Pyrimidine-specific carbamoyl phosphate synthase-aspartate carbamoyl transferase (CTHT_0032600) in Chaetomium thermophilum

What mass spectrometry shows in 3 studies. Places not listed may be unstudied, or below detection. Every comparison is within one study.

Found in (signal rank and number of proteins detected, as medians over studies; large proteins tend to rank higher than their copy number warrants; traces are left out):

• mycelium	no. 120 of 3700 (1 study)
• cultured cells	no. 230 of 5000 (1 study)

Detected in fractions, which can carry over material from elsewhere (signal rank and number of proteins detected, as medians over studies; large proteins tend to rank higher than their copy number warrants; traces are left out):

• cultured cells, high-molecular-weight SEC fractions	no. 120 of 3000 (1 study)